Acsm1 – Acyl-coenzyme A synthetase ACSM1, mitochondrial in Mus musculus [Q91VA0]

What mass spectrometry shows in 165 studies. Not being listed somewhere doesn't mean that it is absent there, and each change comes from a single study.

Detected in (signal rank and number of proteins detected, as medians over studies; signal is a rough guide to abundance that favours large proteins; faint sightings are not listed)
hepatocytes: #110 of 3600 (6 studies, 37 to 340)
liver: #150 of 4300 (99 studies, middle half 120 to 260)
primary hepatocytes: #160 of 4900 (2 studies, 84 to 240)
kidney: #330 of 4800 (28 studies, middle half 200 to 460)
kidney tubules: #720 of 6100 (2 studies, 490 to 950)
kidney cortex: #410 of 1700 (2 studies, 190 to 630)
trachea: #540 of 1300 (1 study)
cerebrospinal fluid: #730 of 1800 (1 study)
glomerulus: #1300 of 4200 (5 studies, 920 to 2300)
renal proximal tubule cells: #960 of 2000 (1 study)
alveolar type 2 cells: #1300 of 3700 (1 study)
abscess interface (Mus musculus with Staphylococcus aureus): #1000 of 2200 (1 study)
kidney (Mus musculus with Mouse kidney parvovirus): #1300 of 2100 (1 study)
kidney glomerulus: #2900 of 8800 (1 study)
liver sinusoidal endothelial cells: #2600 of 6500 (1 study)
submandibular gland: #2300 of 3900 (1 study)
reprogrammed hepatocytes: #2700 of 3800 (1 study)
liver-recruited macrophages: #3200 of 4600 (1 study)
lung: #3900 of 7000 (7 studies, 2600 to 4300)
subcutaneous adipose tissue: #4700 of 8700 (1 study)
glomeruli: #5000 of 9700 (1 study)
visceral adipose tissue: #5600 of 8700 (1 study)

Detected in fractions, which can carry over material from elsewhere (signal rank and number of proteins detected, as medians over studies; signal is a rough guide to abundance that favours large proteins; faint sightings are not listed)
liver, cytoplasm: #81 of 6600 (1 study)
liver, nuclear extract: #120 of 6500 (1 study)
primary hepatocytes, insoluble fraction: #77 of 2200 (1 study)
liver, extracellular vesicles: #70 of 1400 (1 study)
kidney tubular epithelial cells, mitochondria: #79 of 1400 (1 study)
liver, mitochondria: #89 of 1600 (9 studies, middle half 33 to 100)
kidney, mitochondria: #96 of 1100 (2 studies, 82 to 110)
kidney, extracted fraction: #200 of 2300 (1 study)
liver, membranes: #250 of 3500 (1 study)
kidney, nuclear extract: #550 of 7200 (1 study)
primary hepatocytes, culture medium: #450 of 2900 (1 study)
hepatocytes, culture medium: #320 of 1400 (1 study)
liver, extracellular matrix: #690 of 2800 (1 study)

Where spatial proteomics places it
mitochondrion: liver

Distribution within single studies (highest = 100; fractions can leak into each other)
liver mitochondria 100, kidney mitochondria 74, brown adipose tissue mitochondria 1, heart mitochondria 1
liver 100, kidney 63, skeletal muscle 47, lung 43, down to cerebellum 28
liver 100, kidney 40, brain 5
kidney 100
liver 100, kidney 46, brain 11
liver 100, kidney 26, lung 1

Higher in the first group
kidney of C57BL/6J mice; 4 weeks vs 1 week of age: 3.3x (n=10)
liver of male C57BL/6 mice; NPLC0393 vs no NPLC0393, both with CCl4: 1.8x (n=3)
liver tissue of adult male C57BL/6N mice on a high-fat diet; IMT vs vehicle, both on a high-fat diet: 1.9x (n=3)
liver of C57BL/6J mice; 4 weeks vs 1 week of age: 1.9x (n=10)
distant normal liver tissue of mice with hepatocellular carcinoma; HCC recurrence vs no recurrence: 1.5x (n=7)
primary hepatocytes isolated from liver of adult male C57BL/6NTac mice and 2D-cultured vs liver of adult male C57BL/6NTac mice; 24 h 2D culture of primary hepatocytes vs whole liver: 1.7x (n=8)
tears of adult female mice; Pax6+/- mutant vs Pax6+/+ control, basal tears: 1.9x (n=5)

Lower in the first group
kidney of adult mice; unilateral ureteral obstruction vs sham operation: 28x (n=5)
kidney of mice with hepatocyte-specific Uox deletion and control mice; liver-specific Uox knockout vs control: 2.7x (n=6)
mitochondria isolated from liver of adult C3H/HeJ mice; DEN-induced tumor vs saline-treated liver: 2.3x (n=8)
mitochondria isolated from liver of adult C3H/HeJ mice; DEN-induced tumor vs nontumor tissue of DEN-treated mice: 3.5x (n=9)
decellularized and ECM-enriched liver of C57BL/6 mice; MC38 liver metastases vs intact liver: 2.9x (n=4)
liver of 1-year-old mice; Fbxl4 knockout vs wild type: 1.7x (n=3)
liver of male C57BL/6 mice; CCl4 vs olive oil control: 2x (n=3)
liver of LAP-tTA/tetO-MYC mice; MYC-driven hepatocellular carcinoma (MYC on) vs normal liver (MYC off): 5.8x (n=9)
liver of adult C57BL/6 mice; NRF1 knockout vs control: 1.6x (n=12)
livers of adult female mice after 24 h fasting; hepatocyte Tsc1 knockout vs wild type: 1.5x (n=4)
livers of adult female mice after 24 h fasting; hepatocyte Tsc1 knockout with RagA GTP vs wild type: 2.2x (n=4)
liver of mice; advanced NASH (fibrotic) vs normal: 1.8x (n=8)
liver of mice; liver-specific Lonp1 knockout vs wild type: 2x (n=3)
cytoplasmic fraction of livers from 3-month-old C57BL/6 mice; hepatocyte-specific Atg7 knockout vs control: 1.6x
liver of mice; high-fat diet vs normal chow diet: 1.5x (n=8)
lung tissue of mice; bleomycin-induced fibrosis at day 28 vs healthy day 0: 2x (n=4)
lung of adult C57BL/6J mice; bleomycin (21 days) vs PBS, in wild type: 1.5x (n=3)

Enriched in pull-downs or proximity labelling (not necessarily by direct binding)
pull-downs from nucleoplasmic fractions of livers of wild-type mice vs pull-downs from pooled nucleoplasmic and nucleolar fractions of livers of wild-type mice; BMAL1 pull-down vs IgG, nucleoplasmic fraction at ZT20: 2.2x (n=4)

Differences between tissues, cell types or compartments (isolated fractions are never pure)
Mus musculus; kidney vs brain: 7.6x higher (n=2)
Mus musculus; kidney vs brain: 4.2x higher (n=2)
Mus musculus nuclear extract; kidney vs liver, ZT4: 4.5x lower (n=3)
Mus musculus nuclear extract; kidney vs liver, ZT7: 3x lower (n=3)
Mus musculus mitochondria; liver vs heart: 240x higher (n=5)
Mus musculus; liver vs kidney: 1.5x higher (n=4)
Mus musculus; liver vs brain: 19x higher (n=2)
Mus musculus; liver vs brain: 9.3x higher (n=2)
Mus musculus nuclear extract; lung vs liver, ZT7: 33x lower (n=3)
Mus musculus nuclear extract; lung vs liver, ZT10: 170x lower (n=3)